**EXOSC4 (Exosome component 4) in Chlorocebus sabaeus**

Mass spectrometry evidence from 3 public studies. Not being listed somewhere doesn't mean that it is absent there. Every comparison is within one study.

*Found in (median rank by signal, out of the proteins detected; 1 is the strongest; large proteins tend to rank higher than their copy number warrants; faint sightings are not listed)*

  Vero E6 cells | #1700 of 6100 (1 study)
  Vero E6 cells (Chlorocebus sabaeus with Severe acute respiratory syndrome coronavirus 2) | #1800 of 5300 (2 studies, 1500 to 2200)
  COS-7 cells | #2900 of 7900 (1 study)